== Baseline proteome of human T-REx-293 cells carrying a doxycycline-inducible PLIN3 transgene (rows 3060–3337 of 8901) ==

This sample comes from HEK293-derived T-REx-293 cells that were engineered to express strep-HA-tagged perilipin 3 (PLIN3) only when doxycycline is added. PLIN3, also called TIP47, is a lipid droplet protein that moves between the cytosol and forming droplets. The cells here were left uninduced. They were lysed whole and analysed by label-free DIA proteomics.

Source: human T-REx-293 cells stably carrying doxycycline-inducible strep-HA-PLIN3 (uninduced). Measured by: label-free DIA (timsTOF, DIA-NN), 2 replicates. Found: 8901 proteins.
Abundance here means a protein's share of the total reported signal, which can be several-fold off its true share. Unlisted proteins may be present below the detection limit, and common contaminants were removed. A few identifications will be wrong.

gene	description	share (ppm)	found in
MAP1S	Microtubule-associated protein 1S	56	2/2
BTAF1	TATA-binding protein-associated factor 172	56	2/2
SPR	Sepiapterin reductase	56	2/2
CWC22	Pre-mRNA-splicing factor CWC22 homolog	56	2/2
NDUFB11	NADH dehydrogenase [ubiquinone] 1 beta subcomplex subunit 11, mitochondrial	56	2/2
TNPO2	Transportin-2	56	2/2
RDH14	Retinol dehydrogenase 14	56	2/2
MINDY3	Ubiquitin carboxyl-terminal hydrolase MINDY-3	56	2/2
NDC1	Nucleoporin NDC1	56	2/2
EIF4E2	Eukaryotic translation initiation factor 4E type 2	56	2/2
IGF1R	Insulin-like growth factor 1 receptor	56	2/2
TMEM237	Transmembrane protein 237	56	2/2
KYNU	Kynureninase	56	1/2
SNRNP25	U11/U12 small nuclear ribonucleoprotein 25 kDa protein	56	2/2
RAB3GAP1	Rab3 GTPase-activating protein catalytic subunit	56	2/2
ADAM10	Disintegrin and metalloproteinase domain-containing protein 10	56	2/2
EPCAM	Epithelial cell adhesion molecule	56	2/2
SCD5	Stearoyl-CoA desaturase 5	56	2/2
GEMIN2	Gem-associated protein 2	56	2/2
TUBGCP2	Gamma-tubulin complex component 2	56	2/2
TTC4	Tetratricopeptide repeat protein 4	56	2/2
EPS15	Epidermal growth factor receptor substrate 15	56	2/2
TMEM192	Transmembrane protein 192	56	2/2
GXYLT1	Glucoside xylosyltransferase 1	55	2/2
PHF5A	PHD finger-like domain-containing protein 5A	55	2/2
SYNE1	Nesprin-1	55	2/2
EPG5	Ectopic P granules protein 5 homolog	55	2/2
L1RE1	LINE-1 retrotransposable element ORF1 protein	55	2/2
SF3B5	Splicing factor 3B subunit 5	55	2/2
HERC1	Probable E3 ubiquitin-protein ligase HERC1	55	2/2
CTR9	RNA polymerase-associated protein CTR9 homolog	55	2/2
S100A10	Protein S100-A10	55	2/2
BCKDHA	2-oxoisovalerate dehydrogenase subunit alpha, mitochondrial	55	2/2
ARRB2	Beta-arrestin-2	55	2/2
KPNA5/KPNA6/KPNA1	Importin subunit alpha-6	55	2/2
ARG2	Arginase-2, mitochondrial	55	2/2
KIFC1	Kinesin-like protein KIFC1	55	2/2
PTTG1	Securin	55	2/2
POLD2	DNA polymerase delta subunit 2	55	2/2
ATP6V1D	V-type proton ATPase subunit D	55	2/2
ANKRD17	Ankyrin repeat domain-containing protein 17	55	2/2
PKN1	Serine/threonine-protein kinase N1	55	2/2
BICRA	BRD4-interacting chromatin-remodeling complex-associated protein	55	2/2
ORC4	Origin recognition complex subunit 4	55	2/2
INA	Alpha-internexin	55	2/2
NCAM1	Neural cell adhesion molecule 1	55	2/2
LRRFIP1	Leucine-rich repeat flightless-interacting protein 1	55	2/2
WDR45B	WD repeat domain phosphoinositide-interacting protein 3	55	2/2
CASP8	Caspase-8	55	2/2
LSG1	Large subunit GTPase 1 homolog	55	2/2
PIH1D1	PIH1 domain-containing protein 1	55	2/2
ATAD2	ATPase family AAA domain-containing protein 2	55	2/2
TEX264	Testis-expressed protein 264	55	2/2
TRIM2	Tripartite motif-containing protein 2	55	2/2
LIG1	DNA ligase 1	55	2/2
HIP1R	Huntingtin-interacting protein 1-related protein	55	2/2
PCCA	Propionyl-CoA carboxylase alpha chain, mitochondrial	55	2/2
SLFN13/SLFN11	Schlafen family member 13	55	2/2
GALNT7	N-acetylgalactosaminyltransferase 7	55	2/2
LIN7C	Protein lin-7 homolog C	55	2/2
APPL1	DCC-interacting protein 13-alpha	55	2/2
GCFC2	Intron Large complex component GCFC2	55	2/2
GPAT4	Glycerol-3-phosphate acyltransferase 4	55	2/2
LNPK	Endoplasmic reticulum junction formation protein lunapark	55	2/2
POLR1E	DNA-directed RNA polymerase I subunit RPA49	54	2/2
SPATS2	Spermatogenesis-associated serine-rich protein 2	54	2/2
CDC23	Cell division cycle protein 23 homolog	54	2/2
TMEM30A	Cell cycle control protein 50A	54	2/2
PHF3	PHD finger protein 3	54	2/2
CPSF2	Cleavage and polyadenylation specificity factor subunit 2	54	2/2
APOOL	MICOS complex subunit MIC27	54	2/2
PAPSS1	Bifunctional 3'-phosphoadenosine 5'-phosphosulfate synthase 1	54	2/2
ZNF638	Zinc finger protein 638	54	2/2
DDX31	ATP-dependent DNA helicase DDX31	54	2/2
CLGN	Calmegin	54	2/2
WDR70	WD repeat-containing protein 70	54	2/2
KNL1	Outer kinetochore KNL1 complex subunit KNL1	54	2/2
BAZ1A	Bromodomain adjacent to zinc finger domain protein 1A	54	2/2
TBC1D13	TBC1 domain family member 13	54	2/2
LLGL1	Lethal(2) giant larvae protein homolog 1	54	2/2
DPP9	Dipeptidyl peptidase 9	54	2/2
FAIM	Fas apoptotic inhibitory molecule 1	54	2/2
ERO1B	ERO1-like protein beta	54	2/2
CMC2	COX assembly mitochondrial protein 2 homolog	54	2/2
RAP2C	Ras-related protein Rap-2c	54	2/2
AKR1B10	Aldo-keto reductase family 1 member B10	54	2/2
SH3GL2	Endophilin-A1	54	2/2
MTPAP	Poly(A) RNA polymerase, mitochondrial	54	2/2
USP24	Ubiquitin carboxyl-terminal hydrolase 24	54	2/2
EXOC4	Exocyst complex component 4	54	2/2
UBE2G1	Ubiquitin-conjugating enzyme E2 G1	54	2/2
LIMS1	LIM and senescent cell antigen-like-containing domain protein 1	54	2/2
AMFR	E3 ubiquitin-protein ligase AMFR	54	2/2
STXBP2	Syntaxin-binding protein 2	54	2/2
SRXN1	Sulfiredoxin-1	54	2/2
GNE	Bifunctional UDP-N-acetylglucosamine 2-epimerase/N-acetylmannosamine kinase	54	2/2
PHKA2	Phosphorylase b kinase regulatory subunit alpha, liver isoform	54	2/2
EED	Polycomb protein EED	54	2/2
CTDSPL2	CTD small phosphatase-like protein 2	54	2/2
SFT2D3	Vesicle transport protein SFT2C	54	2/2
RBMX2	RNA-binding motif protein, X-linked 2	54	2/2
DSN1	Kinetochore-associated protein DSN1 homolog	54	2/2
TRIM33	E3 ubiquitin-protein ligase TRIM33	54	2/2
ADPRS	ADP-ribosylhydrolase ARH3	54	2/2
DBT	Lipoamide acyltransferase component of branched-chain alpha-keto acid dehydrogenase complex, mitochondrial	54	2/2
VRK3	Serine/threonine-protein kinase VRK3	54	2/2
THUMPD3	tRNA (guanine(6)-N(2))-methyltransferase THUMP3	53	2/2
SPTLC2	Serine palmitoyltransferase 2	53	2/2
EFNB2	Ephrin-B2	53	2/2
SNX17	Sorting nexin-17	53	2/2
HDHD2	Haloacid dehalogenase-like hydrolase domain-containing protein 2	53	2/2
SMC6	Structural maintenance of chromosomes protein 6	53	2/2
NAA16	N-alpha-acetyltransferase 16, NatA auxiliary subunit	53	2/2
CSNK1D/CSNK1E	Casein kinase I isoform delta	53	2/2
ACOT8	Acyl-coenzyme A thioesterase 8	53	2/2
MECP2	Methyl-CpG-binding protein 2	53	2/2
TRAM1	Translocating chain-associated membrane protein 1	53	2/2
MGST1	Microsomal glutathione S-transferase 1	53	2/2
ZNF687	Zinc finger protein 687	53	2/2
SPTBN2	Spectrin beta chain, non-erythrocytic 2	53	2/2
QSOX2	Sulfhydryl oxidase 2	53	2/2
MPHOSPH6	M-phase phosphoprotein 6	53	2/2
DGKE	Diacylglycerol kinase epsilon	53	2/2
HIRIP3	HIRA-interacting protein 3	53	2/2
WRNIP1	ATPase WRNIP1	53	2/2
DHX40	Probable ATP-dependent RNA helicase DHX40	53	2/2
PPOX	Protoporphyrinogen oxidase	53	2/2
HECTD1	E3 ubiquitin-protein ligase HECTD1	53	2/2
ASH2L	Set1/Ash2 histone methyltransferase complex subunit ASH2	53	2/2
RELA	Transcription factor p65	53	2/2
TXNL4A	Thioredoxin-like protein 4A	53	2/2
SKP2	S-phase kinase-associated protein 2	53	2/2
ALG8	Dolichyl pyrophosphate Glc1Man9GlcNAc2 alpha-1,3-glucosyltransferase	53	2/2
TRMT2A	tRNA (uracil-5-)-methyltransferase homolog A	53	2/2
SNX6	Sorting nexin-6	53	2/2
ATAD5	ATPase family AAA domain-containing protein 5	53	2/2
UBE4A	Ubiquitin conjugation factor E4 A	53	2/2
RAB11FIP1	Rab11 family-interacting protein 1	53	2/2
PDPR	Pyruvate dehydrogenase phosphatase regulatory subunit, mitochondrial	53	2/2
SEC24A	Protein transport protein Sec24A	53	2/2
OCIAD2	OCIA domain-containing protein 2	53	2/2
CUL4A	Cullin-4A	53	2/2
LZTFL1	Leucine zipper transcription factor-like protein 1	53	2/2
MTOR	Serine/threonine-protein kinase mTOR	52	2/2
CTNNAL1	Alpha-catulin	52	2/2
JADE3	Protein Jade-3	52	2/2
GCLC	Glutamate--cysteine ligase catalytic subunit	52	2/2
BOD1L1	Biorientation of chromosomes in cell division protein 1-like 1	52	2/2
CCDC137	Coiled-coil domain-containing protein 137	52	2/2
ECD	Protein ecdysoneless homolog	52	2/2
SLC25A17	Peroxisomal membrane protein PMP34	52	2/2
RNASEH2C	Ribonuclease H2 subunit C	52	2/2
NUDT3	Diphosphoinositol polyphosphate phosphohydrolase 1	52	2/2
PRKG1	cGMP-dependent protein kinase 1	52	2/2
VASP	Vasodilator-stimulated phosphoprotein	52	2/2
ERI1	3'-5' exoribonuclease 1	52	2/2
SLC25A22	Mitochondrial glutamate carrier 1	52	2/2
ITGA5	Integrin alpha-5	52	2/2
CRABP2	Cellular retinoic acid-binding protein 2	52	2/2
KDSR	3-ketodihydrosphingosine reductase	52	2/2
NAGK	N-acetyl-D-glucosamine kinase	52	2/2
EFL1	Elongation factor-like GTPase 1	52	2/2
MARK2	Serine/threonine-protein kinase MARK2	52	2/2
SNX12	Sorting nexin-12	52	2/2
PDCL	Phosducin-like protein	52	2/2
PAXBP1	PAX3- and PAX7-binding protein 1	52	2/2
EPDR1	Mammalian ependymin-related protein 1	52	2/2
MEN1	Menin	52	2/2
ERBIN	Erbin	52	2/2
ARF1	ADP-ribosylation factor 1	52	2/2
SLC27A4	Long-chain fatty acid transport protein 4	52	2/2
OGA	Protein O-GlcNAcase	52	2/2
DNAJC3	DnaJ homolog subfamily C member 3	52	2/2
PVR	Poliovirus receptor	52	2/2
SMAD2	Mothers against decapentaplegic homolog 2	52	2/2
STEAP3	Metalloreductase STEAP3	52	2/2
DHX33	ATP-dependent RNA helicase DHX33	52	2/2
RBFOX2	RNA binding protein fox-1 homolog 2	52	2/2
GRPEL2	GrpE protein homolog 2, mitochondrial	52	2/2
ORC6	Origin recognition complex subunit 6	52	2/2
TMEM41B	Transmembrane protein 41B	52	2/2
ATP1A3	Sodium/potassium-transporting ATPase subunit alpha-3	51	2/2
RCC1L	RCC1-like G exchanging factor-like protein	51	2/2
MYL1/MYL3	Myosin light chain 1/3, skeletal muscle isoform	51	2/2
STK17A	Serine/threonine-protein kinase 17A	51	2/2
DNASE2	Deoxyribonuclease-2-alpha	51	2/2
MYLK3	Myosin light chain kinase 3	51	2/2
COQ3	Ubiquinone biosynthesis O-methyltransferase, mitochondrial	51	2/2
RPRD2	Regulation of nuclear pre-mRNA domain-containing protein 2	51	2/2
HGS	Hepatocyte growth factor-regulated tyrosine kinase substrate	51	2/2
CDKAL1	Threonylcarbamoyladenosine tRNA methylthiotransferase	51	2/2
CNOT2	CCR4-NOT transcription complex subunit 2	51	2/2
MAP7D1	MAP7 domain-containing protein 1	51	2/2
LSM14B	Protein LSM14 homolog B	51	2/2
CDK12	Cyclin-dependent kinase 12	51	2/2
DPH1	2-(3-amino-3-carboxypropyl)histidine synthase subunit 1	51	2/2
OXA1L	Mitochondrial inner membrane protein OXA1L	51	2/2
LAMTOR2	Ragulator complex protein LAMTOR2	51	2/2
STK39	STE20/SPS1-related proline-alanine-rich protein kinase	51	2/2
SLC25A21	Mitochondrial 2-oxodicarboxylate carrier	51	2/2
TMSB10	Thymosin beta-10	51	2/2
NR2F2	COUP transcription factor 2	51	2/2
GOLGA2	Golgin subfamily A member 2	51	2/2
IPO11	Importin-11	51	2/2
CDK6	Cyclin-dependent kinase 6	51	2/2
SEPTIN6	Septin-6	51	2/2
GTF3C2	General transcription factor 3C polypeptide 2	51	2/2
PALLD	Palladin	51	2/2
AURKA	Aurora kinase A	51	2/2
TRIM27	Zinc finger protein RFP	51	2/2
PDCD2	Programmed cell death protein 2	51	2/2
GPT2	Alanine aminotransferase 2	51	2/2
SMARCA1	SWI/SNF-related matrix-associated actin-dependent regulator of chromatin subfamily A member 1	51	2/2
MPZL1	Myelin protein zero-like protein 1	51	2/2
GNPAT	Dihydroxyacetone phosphate acyltransferase	51	2/2
INTS14	Integrator complex subunit 14	51	2/2
THADA	tRNA (32-2'-O)-methyltransferase regulator THADA	51	2/2
DDX10	Probable ATP-dependent RNA helicase DDX10	51	2/2
VPS52	Vacuolar protein sorting-associated protein 52 homolog	51	2/2
RBMS1	RNA-binding motif, single-stranded-interacting protein 1	51	2/2
ATF7IP2	Activating transcription factor 7-interacting protein 2	51	2/2
SFXN4	Sideroflexin-4	51	2/2
ERCC4	DNA repair endonuclease XPF	51	2/2
ARHGEF26	Rho guanine nucleotide exchange factor 26	51	2/2
MTRR	Methionine synthase reductase	51	2/2
HK2	Hexokinase-2	51	2/2
ZFHX4	Zinc finger homeobox protein 4	51	2/2
PPP4R3A	Serine/threonine-protein phosphatase 4 regulatory subunit 3A	51	2/2
ANXA4	Annexin A4	51	2/2
AKT2	RAC-beta serine/threonine-protein kinase	51	2/2
KIAA1143	Uncharacterized protein KIAA1143	50	2/2
RAB3GAP2	Rab3 GTPase-activating protein non-catalytic subunit	50	2/2
PPP1R14C	Protein phosphatase 1 regulatory subunit 14C	50	2/2
ALDH16A1	Aldehyde dehydrogenase family 16 member A1	50	2/2
CHN1	N-chimaerin	50	2/2
CAVIN1	Caveolae-associated protein 1	50	2/2
RMDN1	Regulator of microtubule dynamics protein 1	50	2/2
TDP1	Tyrosyl-DNA phosphodiesterase 1	50	2/2
ATG4B	Cysteine protease ATG4B	50	2/2
PDCL3	Phosducin-like protein 3	50	2/2
CTDNEP1	CTD nuclear envelope phosphatase 1	50	2/2
PTPRG	Receptor-type tyrosine-protein phosphatase gamma	50	2/2
ARMT1	Damage-control phosphatase ARMT1	50	2/2
INF2	Inverted formin-2	50	2/2
EHMT1	Histone-lysine N-methyltransferase EHMT1	50	2/2
ACTR1B/ACTR1A	Beta-centractin	50	2/2
LCMT2	tRNA wybutosine-synthesizing protein 4	50	2/2
C1orf122	Uncharacterized protein C1orf122	50	2/2
SNUPN	Snurportin-1	50	2/2
ARHGEF5	Rho guanine nucleotide exchange factor 5	50	2/2
ZNF428	Zinc finger protein 428	50	2/2
SDF4	45 kDa calcium-binding protein	50	2/2
SPAG5	Sperm-associated antigen 5	50	2/2
ATP13A1	Endoplasmic reticulum transmembrane helix translocase	50	2/2
ZZEF1	Zinc finger ZZ-type and EF-hand domain-containing protein 1	50	2/2
RAB8B	Ras-related protein Rab-8B	50	2/2
FIG4	Polyphosphoinositide phosphatase	50	2/2
KLHL9/KLHL13	Kelch-like protein 9	50	2/2
SLC30A7	Zinc transporter 7	50	2/2
GSK3B	Glycogen synthase kinase-3 beta	50	2/2
HSDL1	Inactive hydroxysteroid dehydrogenase-like protein 1	50	2/2
ANLN	Anillin	50	2/2
POP4	Ribonuclease P protein subunit p29	50	2/2
CDCA5	Sororin	50	2/2
URB2	Unhealthy ribosome biogenesis protein 2 homolog	50	2/2
DPM3	Dolichol-phosphate mannosyltransferase subunit 3	50	2/2
CNOT9	CCR4-NOT transcription complex subunit 9	50	2/2
AASS	Alpha-aminoadipic semialdehyde synthase, mitochondrial	50	2/2
SIN3A	Paired amphipathic helix protein Sin3a	50	2/2
ZNF717	Zinc finger protein 717	50	2/2
TOR1AIP2	Torsin-1A-interacting protein 2	50	2/2
CDC20	Cell division cycle protein 20 homolog	50	2/2
SMAD4	Mothers against decapentaplegic homolog 4	49	2/2
BCKDK	Branched-chain alpha-ketoacid dehydrogenase kinase	49	2/2
POLR2G	DNA-directed RNA polymerase II subunit RPB7	49	2/2
GRK6	G protein-coupled receptor kinase 6	49	2/2
ORC2	Origin recognition complex subunit 2	49	2/2
NFXL1	NF-X1-type zinc finger protein NFXL1	49	2/2